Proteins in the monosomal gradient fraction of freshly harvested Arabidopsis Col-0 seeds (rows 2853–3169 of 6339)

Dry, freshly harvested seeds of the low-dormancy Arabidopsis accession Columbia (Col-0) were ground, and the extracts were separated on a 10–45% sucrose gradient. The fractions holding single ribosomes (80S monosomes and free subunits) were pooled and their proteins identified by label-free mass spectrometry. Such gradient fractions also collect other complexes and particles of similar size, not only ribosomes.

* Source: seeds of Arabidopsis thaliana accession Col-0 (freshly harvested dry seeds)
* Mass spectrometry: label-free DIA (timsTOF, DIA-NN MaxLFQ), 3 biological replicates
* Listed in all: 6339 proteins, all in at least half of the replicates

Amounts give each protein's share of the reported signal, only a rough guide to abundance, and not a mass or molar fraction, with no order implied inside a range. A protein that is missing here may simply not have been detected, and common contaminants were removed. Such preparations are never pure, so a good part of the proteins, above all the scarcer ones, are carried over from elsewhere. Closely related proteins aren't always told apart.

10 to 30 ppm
1g52420 (AT3g15940/MVC8_7); 5FCL (5-formyltetrahydrofolate cyclo-ligase, mitochondrial): annotated in: mitochondrion; AAC2 (ADP,ATP carrier protein 2, mitochondrial): annotated in: mitochondrion; AAE15 (Long-chain-fatty-acid--[acyl-carrier-protein] ligase AEE15, chloroplastic): annotated in: plastid and chloroplast; AAE17 (Probable acyl-activating enzyme 17, peroxisomal): annotated in: peroxisome; AAE2 (Isovalerate--CoA ligase AAE2); ABA2 (Xanthoxin dehydrogenase): annotated in: cytoplasm; ABCD1 (ABC transporter D family member 1): annotated in: peroxisome and glyoxysome membrane; ABCI7 (Protein ABCI7, chloroplastic): annotated in: plastid and chloroplast; ACH2 (Acyl-CoA hydrolase 2): annotated in: peroxisome; ACLA-2/ACLA-1 (ATP-citrate synthase alpha chain protein 2): annotated in: cytoplasm and cytosol; ACX2 (Acyl-coenzyme A oxidase 2, peroxisomal): annotated in: peroxisome; AGO2 (Protein argonaute 2); AHA4 (ATPase 4, plasma membrane-type): annotated in: cell membrane; AHL17 (AT-hook motif nuclear-localized protein 17): annotated in: nucleus.
AHL25 (AT-hook motif nuclear-localized protein 25): annotated in: nucleus; AIP1-2 (Actin-interacting protein 1-2); AKHSDH2 (Bifunctional aspartokinase/homoserine dehydrogenase 2, chloroplastic): annotated in: plastid and chloroplast; AKR2B (Ankyrin repeat domain-containing protein 2B): annotated in: cytoplasm and nucleus; ALA2 (Phospholipid-transporting ATPase 2): annotated in: endoplasmic reticulum and prevacuolar compartment membrane; ALDH10A9 (Aminoaldehyde dehydrogenase ALDH10A9, peroxisomal): annotated in: peroxisome; ALDH22A1 (Aldehyde dehydrogenase 22A1): annotated in: secreted; ALG9 (Alpha-1,2-mannosyltransferase ALG9): annotated in: endoplasmic reticulum; ALPHA/BETA-HYD (Alpha/beta-Hydrolases superfamily protein); AMPD (AMP deaminase): annotated in: membrane and microsome membrane; AOC3 (Allene oxide cyclase 3, chloroplastic): annotated in: plastid and chloroplast; AOG1 (Uncharacterized protein); APY1 (Apyrase 1): annotated in: Golgi and membrane; ASMT (Acetylserotonin O-methyltransferase): annotated in: cytoplasm; ASN2 (Asparagine synthetase [glutamine-hydrolyzing] 2).
At1g04970 (Putative BPI/LBP family protein At1g04970); At1g07990 (At1g07990/T6D22_5); At1g08050 (T6D22.13); At1g09480 (NAD(P)-binding Rossmann-fold superfamily protein); At1g09920 (Expressed protein); At1g16180 (Serinc-domain containing serine and sphingolipid biosynthesis protein); At1g16700 (NADH dehydrogenase [ubiquinone] iron-sulfur protein 8-B, mitochondrial): annotated in: mitochondrion; At1g16860 (Uncharacterized membrane protein At1g16860): annotated in: membrane; At1g19530 (DNA polymerase epsilon catalytic subunit A); At1g20540 (Transducin/WD40 repeat-like superfamily protein); At1g21480 (Exostosin family protein); At1g27150 (T7N9.21); At1g47840 (Hexokinase-like 1 protein); At1g48230 (Probable sugar phosphate/phosphate translocator At1g48230): annotated in: membrane; At1g48840 (Heat-inducible transcription repressor (DUF639)).
At1g53710 (Calcineurin-like metallo-phosphoesterase superfamily protein); At1g64390 (Endoglucanase 6): annotated in: secreted; At1g66070 (Eukaryotic translation initiation factor 3 subunit J); At1g66130 (NAD(P)-binding Rossmann-fold superfamily protein); At1g66250 (Glucan endo-1,3-beta-glucosidase 2): annotated in: cell membrane; At1g69510 (cAMP-regulated phosphoprotein 19-related protein); At1g70570 (Anthranilate phosphoribosyltransferase); At1g71840 (Transducin family protein / WD-40 repeat family protein); At1g73180 (Eukaryotic translation initiation factor 2A); At1g76140 (Prolyl endopeptidase); At1g76185 (At1g76185); At1g76760 (Thioredoxin Y1, chloroplastic): annotated in: plastid and chloroplast; At1g78150 (N-lysine methyltransferase); At2g01410 (NHL domain-containing protein); At2g02400 (NAD(P)-binding Rossmann-fold superfamily protein).
At2g25520 (Probable sugar phosphate/phosphate translocator At2g25520): annotated in: membrane; At2g37500 (Arginine biosynthesis bifunctional protein ArgJ, chloroplastic): annotated in: plastid and chloroplast; At2g43580 (Endochitinase At2g43580); At2g45060 (Alanine-tRNA ligase); At3g03100 (Probable NADH dehydrogenase [ubiquinone] 1 alpha subcomplex subunit 12): annotated in: mitochondrion; At3g06530 (Uncharacterized protein At3g06530): annotated in: nucleus and nucleolus; At3g08840 (D-alanine-D-alanine ligase family); At3g17130 (Plant invertase/pectin methylesterase inhibitor superfamily protein); At3g21600 (Senescence/dehydration-associated protein-like protein); At3g22220 (HAT transposon superfamily); At3g27570 (Sucrase/ferredoxin-like family protein); At3g45190 (SIT4 phosphatase-associated family protein); At3g55410 (2-oxoglutarate dehydrogenase, mitochondrial); At4g03020 (LEC14B homolog); At4g17550 (Putative glycerol-3-phosphate transporter 4): annotated in: membrane.
At4g18905 (Transducin/WD40 repeat-like superfamily protein); At4g23930 (Late embryogenesis abundant (LEA) hydroxyproline-rich glycoprotein family); At4g29240 (Cell wall hydroxyproline-rich glycoprotein); At4g30990 (ARM repeat superfamily protein); At4g31830 (At4g31830); At4g32285 (Probable clathrin assembly protein At4g32285): annotated in: membrane and clathrin-coated pit; At4g39680 (SAP domain-containing protein); At5g02740 (At5g02740); At5g05210 (AT5g05210/K2A11_8); At5g05220 (AT5g05220/K18I23_2); At5g08100 (Isoaspartyl peptidase/L-asparaginase 1); At5g11340 (Acyl-CoA N-acyltransferases (NAT) superfamily protein); At5g11700 (Ephrin type-B receptor); At5g15270 (RNA-binding KH domain-containing protein); At5g15570 (Bromodomain transcription factor).
At5g15880 (At5g15880); At5g19050 (Alpha/beta-Hydrolases superfamily protein); At5g19485 (Translation initiation factor eIF2B subunit gamma); At5g24970 (Protein kinase superfamily protein); At5g26734 (AT5G26740 protein); At5g26800 (At5g26800); At5g39130 (Germin-like protein subfamily 1 member 16): annotated in: secreted and extracellular space; At5g39570 (Uncharacterized protein At5g39570); At5g44320 (Eukaryotic translation initiation factor 3 subunit D); At5g52190 (At5g52190); At5g53140 (Probable protein phosphatase 2C 76); At5g58110 (AT5g58110/k21l19_90); At5g58480 (Glucan endo-1,3-beta-glucosidase 9): annotated in: secreted and cell wall; At5g59470 (Mannose-P-dolichol utilization defect 1 protein homolog 1): annotated in: membrane; At5g67130 (PI-PLC X domain-containing protein At5g67130): annotated in: cell membrane.
ATBET5 (Trafficking protein particle complex subunit); ATEH2 (Calcium-binding EF hand family protein); ATG18A (Autophagy-related protein 18a): annotated in: cytoplasm and nucleus; ATJ6 (Chaperone protein dnaJ 6): annotated in: nucleus; BCAT5/BCAT3 (Branched-chain-amino-acid aminotransferase 5, chloroplastic): annotated in: plastid and chloroplast; CAMTA5 (Calmodulin-binding transcription activator 5): annotated in: nucleus; CAND7 (Protein CANDIDATE G-PROTEIN COUPLED RECEPTOR 7): annotated in: membrane; CBP20 (Nuclear cap-binding protein subunit 2): annotated in: nucleus and cytoplasm; CBSDUF6 (DUF21 domain-containing protein At4g33700): annotated in: membrane; CBSX1 (CBS domain-containing protein CBSX1, chloroplastic): annotated in: plastid and chloroplast; CDC5 (Cell division cycle 5-like protein): annotated in: nucleus; CDS1 (Phosphatidate cytidylyltransferase 1): annotated in: membrane; CEP1 (KDEL-tailed cysteine endopeptidase CEP1): annotated in: endoplasmic reticulum and vacuole; CHR17/CHR11 (ISWI chromatin-remodeling complex ATPase CHR17): annotated in: nucleus; CID11 (Polyadenylate-binding protein-interacting protein 11): annotated in: nucleus.
CITRX (Thioredoxin-like protein CITRX, chloroplastic): annotated in: plastid and chloroplast; COG8 (Conserved oligomeric Golgi complex subunit 8): annotated in: Golgi; COQ3 (Ubiquinone biosynthesis O-methyltransferase, mitochondrial): annotated in: mitochondrion; COQ6 (Ubiquinone biosynthesis monooxygenase COQ6, mitochondrial); CPSF100 (Cleavage and polyadenylation specificity factor subunit 2): annotated in: nucleus and cytoplasm; CPSF73-I (Cleavage and polyadenylation specificity factor subunit 3-I): annotated in: nucleus; CRT3 (Calreticulin-3): annotated in: endoplasmic reticulum; CSLE1 (Cellulose synthase-like protein E1): annotated in: Golgi; CSN7 (COP9 signalosome complex subunit 7): annotated in: cytoplasm and nucleus; CUTA (Protein CutA, chloroplastic): annotated in: plastid and chloroplast; CWINV4 (Beta-fructofuranosidase, insoluble isoenzyme CWINV4): annotated in: secreted and extracellular space; CXE5 (Probable carboxylesterase 5); CYP94D2 (Cytochrome P450, family 94, subfamily D, polypeptide 2); D2HGDH (D-2-hydroxyglutarate dehydrogenase, mitochondrial): annotated in: mitochondrion; DAPB1 (4-hydroxy-tetrahydrodipicolinate reductase 1, chloroplastic): annotated in: plastid and chloroplast.
DEGP2 (Protease Do-like 2, chloroplastic): annotated in: plastid and chloroplast; DJA5 (AT4g39960/T5J17_130); DL3505W (At4g14930); DL4410C (2-oxoglutarate (2OG) and Fe(II)-dependent oxygenase superfamily protein); DL4565C (AT4g17070/dl4565c); DLD (D-lactate dehydrogenase [cytochrome], mitochondrial): annotated in: mitochondrion; DTX25 (Protein DETOXIFICATION 25): annotated in: membrane; EBP2 (Probable rRNA-processing protein EBP2 homolog): annotated in: nucleus and nucleolus; EER5 (Enhanced ethylene response protein 5): annotated in: nucleus; EIF2A (Eukaryotic translation initiation factor 2 subunit alpha): annotated in: cytoplasm and cytosol; EMB3004 (Bifunctional 3-dehydroquinate dehydratase/shikimate dehydrogenase, chloroplastic): annotated in: plastid and chloroplast; EPSPS (3-phosphoshikimate 1-carboxyvinyltransferase); EXO70D2 (Exocyst subunit Exo70 family protein); F19K23.16 (At1g62225); F24I3.80 (At3g57000).
FAO1 (Long-chain-alcohol oxidase FAO1): annotated in: membrane; FIM1 (Fimbrin-1): annotated in: cytoplasm and cytoskeleton; FIP37 (FKBP12-interacting protein of 37 kDa): annotated in: nucleus and nucleoplasm; FLN1 (Fructokinase-like 1, chloroplastic): annotated in: plastid and chloroplast; FPGS1 (Folylpolyglutamate synthase): annotated in: plastid and chloroplast; FTSHI5 (Probable inactive ATP-dependent zinc metalloprotease FTSHI 5, chloroplastic): annotated in: plastid and chloroplast; FUC1 (Alpha-L-fucosidase 1): annotated in: secreted and extracellular space; FUT12 (Putative fucosyltransferase-like protein): annotated in: Golgi; FUT3 (Fucosyltransferase 3): annotated in: Golgi; FZL (Probable transmembrane GTPase FZO-like, chloroplastic): annotated in: plastid and chloroplast; G6PD1 (Glucose-6-phosphate 1-dehydrogenase 1, chloroplastic): annotated in: plastid and chloroplast; GALT6 (Hydroxyproline O-galactosyltransferase GALT6): annotated in: Golgi; GAUT8 (Galacturonosyltransferase 8): annotated in: Golgi; GCD1 (Small ribosomal subunit protein mS75): annotated in: mitochondrion; GEBP (GLABROUS1 enhancer-binding protein): annotated in: nucleus and nucleolus.
GEP (Probable glutamyl endopeptidase, chloroplastic): annotated in: plastid and chloroplast; GER2 (Putative GDP-L-fucose synthase 2); GGT1 (Glutathione hydrolase 1): annotated in: secreted and extracellular space; GLO2 (Glycolate oxidase 2): annotated in: peroxisome; GNL1 (ARF guanine-nucleotide exchange factor GNL1): annotated in: cytoplasm and cytosol; GOS11 (Golgi SNAP receptor complex member 1-1): annotated in: Golgi; GSTF10 (Glutathione S-transferase F10): annotated in: cytoplasm and cytosol; GSTU9 (Glutathione S-transferase U9): annotated in: cytoplasm and cytosol; GTG2 (GPCR-type G protein 2): annotated in: cell membrane and Golgi; GULLO6/GULLO2 (Probable L-gulonolactone oxidase 6); GWD3 (Phosphoglucan, water dikinase, chloroplastic): annotated in: plastid and chloroplast; HDA19 (Histone deacetylase 19): annotated in: nucleus; HDC1 (Zinc finger CCCH domain protein); HEME2 (Uroporphyrinogen decarboxylase 2, chloroplastic): annotated in: plastid and chloroplast; HINT1 (Adenylylsulfatase HINT1): annotated in: peroxisome and plastid.
HIPP05 (Heavy metal-associated isoprenylated plant protein 5); HIPP07 (Heavy metal-associated isoprenylated plant protein 7); HISN2 (Histidine biosynthesis bifunctional protein hisIE, chloroplastic): annotated in: plastid and chloroplast; HISN8 (Histidinol dehydrogenase, chloroplastic): annotated in: plastid and chloroplast; HLB1 (Protein HLB1): annotated in: cytoplasm and endomembrane system; HP30-1 (Chloroplastic import inner membrane translocase subunit HP30-1): annotated in: plastid and chloroplast; HP30-2 (Chloroplastic import inner membrane translocase subunit HP30-2): annotated in: mitochondrion and plastid; HST1 (Protein HASTY 1): annotated in: nucleus; ICDH (Peroxisomal isocitrate dehydrogenase [NADP]): annotated in: peroxisome; IPK2b (Inositol polyphosphate multikinase beta): annotated in: nucleus; IQD32 (Protein IQ-DOMAIN 32): annotated in: nucleus and cytoplasm; ISTL2 (At1g25420/F2J7_16); KIN10 (SNF1-related protein kinase catalytic subunit alpha KIN10): annotated in: plastid and chloroplast; KINB2 (SNF1-related protein kinase regulatory subunit beta-2): annotated in: cell membrane; KU80 (ATP-dependent DNA helicase 2 subunit KU80): annotated in: nucleus and cytoplasm.
LHCB6 (Chlorophyll a-b binding protein, chloroplastic); LIF2 (Heterogeneous nuclear ribonucleoprotein Q): annotated in: nucleus and cytoplasm; LIP1 (Small GTPase LIP1): annotated in: nucleus and cytoplasm; LRX5 (Leucine-rich repeat extensin-like protein 5): annotated in: secreted and cell wall; MAC9.6 (Stress up-regulated Nod 19 protein); MAG5 (Protein transport protein SEC16A homolog): annotated in: Golgi and endoplasmic reticulum; MAP2B (Methionine aminopeptidase 2B): annotated in: cytoplasm; MCCB (Methylcrotonoyl-CoA carboxylase beta chain, mitochondrial): annotated in: mitochondrion; MCD7.8 (Pyruvate kinase); MDC12.19 (Protein GET4): annotated in: cytoplasm and cytosol; MIF21.11 (indole-3-glycerol-phosphate synthase); MIP2 (MAG2-interacting protein 2): annotated in: endoplasmic reticulum; MJB24.14 (glucose-6-phosphate 1-epimerase); MKK1/MKK2 (Mitogen-activated protein kinase kinase 1); MNS2 (Mannosyl-oligosaccharide 1,2-alpha-mannosidase MNS2): annotated in: Golgi.
MO3 (Monooxygenase 3); MPA24.11 (At5g65760); MQD19.19 (Aluminum induced protein with YGL and LRDR motifs); MRO11.4 (At5g23920); NAA10 (N-terminal acetyltransferase A complex catalytic subunit NAA10); NAP1;1 (Nucleosome assembly protein 1;1): annotated in: nucleus and cytoplasm; NASP (Tetratricopeptide repeat (TPR)-like superfamily protein); NBP35 (Cytosolic Fe-S cluster assembly factor NBP35): annotated in: cytoplasm; ND5 (NADH-ubiquinone oxidoreductase chain 5): annotated in: mitochondrion; NERD (Zinc finger CCCH domain-containing protein 19): annotated in: nucleus; NFD3 (Small ribosomal subunit protein uS11m): annotated in: mitochondrion; NOT10 (AT5g35440/MOK9_2); NOT9A (Cell differentiation, Rcd1-like protein); NPSN13 (Novel plant SNARE 13): annotated in: membrane; NRPB7 (DNA-directed RNA polymerase II subunit 7): annotated in: nucleus.
NRT2.7 (High affinity nitrate transporter 2.7): annotated in: vacuole; NUP50B (Nuclear pore complex protein NUP50B): annotated in: nucleus and nucleoplasm; NUP93A (Nuclear pore complex protein NUP93A): annotated in: nucleus and nuclear pore complex; NUP96 (Nuclear pore complex protein NUP96): annotated in: nucleus and nuclear pore complex; OASC (Cysteine synthase, mitochondrial): annotated in: mitochondrion; OEP64 (Outer envelope protein 64, chloroplastic): annotated in: plastid and chloroplast; OEP80 (Outer envelope protein 80, chloroplastic): annotated in: plastid and chloroplast; OFUT39 (O-fucosyltransferase 39): annotated in: membrane; OTC (Ornithine transcarbamylase, chloroplastic): annotated in: plastid and chloroplast; OVA4 (Tryptophan--tRNA ligase, chloroplastic/mitochondrial): annotated in: plastid and chloroplast; OVA6 (Proline--tRNA ligase, chloroplastic/mitochondrial): annotated in: plastid and chloroplast; P4H2 (Prolyl 4-hydroxylase 2): annotated in: endoplasmic reticulum and Golgi; P4H7 (Probable prolyl 4-hydroxylase 7): annotated in: endoplasmic reticulum; PAE2 (Pectin acetylesterase 2): annotated in: secreted and cell wall; PAHX (Phytanoyl-CoA dioxygenase).
PAP10 (Probable plastid-lipid-associated protein 10, chloroplastic): annotated in: plastid and chloroplast; PAP26 (Bifunctional purple acid phosphatase 26): annotated in: vacuole; PATL2 (Patellin-2): annotated in: membrane and cytoplasm; PDF1 (Protodermal factor 1); PDIL5-1 (Protein disulfide-isomerase 5-1); PDP3 (PWWP domain-containing protein 3): annotated in: nucleus; PDX12 (Pyridoxal 5'-phosphate synthase-like subunit PDX1.2): annotated in: cytoplasm; PER43 (Peroxidase 43): annotated in: secreted; PFD5 (Prefoldin subunit 5): annotated in: cytoplasm and nucleus; PHYE (Phytochrome E); PME31 (Pectinesterase 31); PMM (Phosphomannomutase): annotated in: cytoplasm; PMRT15 (Protein arginine N-methyltransferase 1.5): annotated in: cytoplasm; PPRD2 (Polyprenal reductase 2): annotated in: endoplasmic reticulum; PRP39.
PRS2 (Ribose-phosphate pyrophosphokinase 2, chloroplastic): annotated in: plastid and chloroplast; psbB (Photosystem II CP47 reaction center protein): annotated in: plastid and chloroplast; PUB1 (Probable ubiquitin conjugation factor E4): annotated in: cytoplasm and nucleus; PUR5 (Phosphoribosylformylglycinamidine cyclo-ligase, chloroplastic): annotated in: plastid and chloroplast; PYR1 (Abscisic acid receptor PYR1): annotated in: cytoplasm and cytosol; QPT (Nicotinate-nucleotide pyrophosphorylase [carboxylating], chloroplastic): annotated in: plastid and chloroplast; RABA2C (Ras-related protein RABA2c): annotated in: endosome membrane and Golgi; RABA4A (Ras-related protein RABA4a): annotated in: cell membrane; RABA5C/RABA5D (Ras-related protein RABA5c): annotated in: Golgi and cell membrane; RBL20 (Rhomboid-like protein 20): annotated in: membrane; RBP45A (Polyadenylate-binding protein RBP45A): annotated in: nucleus; RD19A (Cysteine protease RD19A): annotated in: lytic vacuole and nucleus; RFS4 (Probable galactinol--sucrose galactosyltransferase 4); RH11 (DEAD-box ATP-dependent RNA helicase 11); RH27 (DEAD-box ATP-dependent RNA helicase 27).
RH53 (DEAD-box ATP-dependent RNA helicase 53, mitochondrial): annotated in: mitochondrion; RLP29 (Receptor like protein 29): annotated in: cell membrane; RPL7A (Large ribosomal subunit protein uL30z); rpoB (DNA-directed RNA polymerase subunit beta): annotated in: plastid and chloroplast; RPP1A/RPP1C (Large ribosomal subunit protein P1w); RPS4 (Small ribosomal subunit protein uS4m): annotated in: mitochondrion; RSA1 (Protein SHORT ROOT IN SALT MEDIUM 1): annotated in: nucleus; RTNLB5 (Reticulon-like protein B5): annotated in: endoplasmic reticulum; SCD1 (DENN domain and WD repeat-containing protein SCD1): annotated in: cell membrane and cytoplasmic vesicle; SCD2 (Coiled-coil domain-containing protein SCD2): annotated in: cell membrane and cytoplasmic vesicle; SCPL48 (Serine carboxypeptidase-like 48): annotated in: secreted; SCPL5 (Serine carboxypeptidase-like 5): annotated in: secreted; SEC23A (Protein transport protein SEC23 A): annotated in: cytoplasmic vesicle and copii-coated vesicle membrane; SEC23D (Protein transport protein SEC23 D): annotated in: cytoplasmic vesicle and copii-coated vesicle membrane; SEI1 (Seipin-1): annotated in: endoplasmic reticulum.
SHM3 (Serine hydroxymethyltransferase 3, chloroplastic): annotated in: plastid and chloroplast; SKIP (SNW/SKI-interacting protein): annotated in: nucleus; SKP1B (SKP1-like protein 1B): annotated in: nucleus; SPP3B (Probable sucrose-phosphatase 3b); SPPL1 (Signal peptide peptidase-like 1): annotated in: endosome membrane; SS3 (Starch synthase 3, chloroplastic/amyloplastic): annotated in: plastid and chloroplast; STP4 (Sugar transport protein 4): annotated in: cell membrane; STT3B (Dolichyl-diphosphooligosaccharide--protein glycosyltransferase subunit STT3B): annotated in: endoplasmic reticulum; T18N14.110 (Pulmonary surfactant-associated protein B); T1B9.26 (PPPDE putative thiol peptidase family protein); T5N23_120 (Dentin sialophosphoprotein-like protein); TBL13 (Protein trichome birefringence-like 13): annotated in: membrane; TGD2 (Protein TRIGALACTOSYLDIACYLGLYCEROL 2, chloroplastic): annotated in: plastid and chloroplast; THO2 (THO complex subunit 2): annotated in: nucleus; TIC214 (Protein TIC 214): annotated in: plastid and chloroplast.
TIC32 (Short-chain dehydrogenase TIC 32, chloroplastic): annotated in: plastid and chloroplast; TMN6 (Transmembrane 9 superfamily member 6): annotated in: endosome membrane and Golgi; TOPTELOMERE.1 (Retinal-binding protein); TSA1 (Tryptophan synthase alpha chain, chloroplastic): annotated in: plastid and chloroplast; U2AF65A (Splicing factor U2af large subunit A): annotated in: nucleus; UBP3 (Ubiquitin carboxyl-terminal hydrolase 3): annotated in: nucleus; UCH2 (Ubiquitin carboxyl-terminal hydrolase 2): annotated in: nucleus and cytoplasm; UGT74D1 (UDP-glycosyltransferase 74D1); UGT91B1 (UDP-glycosyltransferase 91B1); UMK1 (Probable UMP-CMP kinase 1): annotated in: cytoplasm and nucleus; VDE1 (Violaxanthin de-epoxidase, chloroplastic): annotated in: plastid and chloroplast; VLN4 (Villin-4): annotated in: cytoplasm and cytoskeleton; VPS11 (Vacuolar protein-sorting-associated protein 11 homolog): annotated in: vacuole and prevacuolar compartment membrane; VPS9A (Vacuolar protein sorting-associated protein 9A); XI-2 (Myosin-6): annotated in: cytoplasm.
XLT2 (Xyloglucan galactosyltransferase XLT2): annotated in: Golgi; XPO1B (Protein EXPORTIN 1B): annotated in: nucleus and nuclear pore complex.